DNA polymerase zeta catalytic subunit (rev3l), Xenopus laevis [D0VEW8]

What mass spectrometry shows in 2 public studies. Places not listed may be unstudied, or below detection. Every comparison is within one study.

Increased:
  UV-C (2000 J/m2) treated vs untreated sperm chromatin, both in mock-depleted extract — chromatin-bound proteins from sperm chromatin incubated in Xenopus laevis egg extract — 6.7× (n=4)

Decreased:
  Polk depletion vs mock depletion, on UV-C treated sperm chromatin — chromatin-bound proteins from sperm chromatin incubated in Xenopus laevis egg extract — 1.5× (n=4)
  Rev1 depletion vs mock depletion, on UV-C treated sperm chromatin — chromatin-bound proteins from sperm chromatin incubated in Xenopus laevis egg extract — quantified only in UV mock (n=4)

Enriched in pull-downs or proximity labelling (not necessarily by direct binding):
  SCAI-N antibody pull-down vs control IgG — antibody pull-downs from Xenopus laevis egg extract — 240× (n=4)
  SCAI-C antibody pull-down vs control IgG — antibody pull-downs from Xenopus laevis egg extract — 280× (n=4)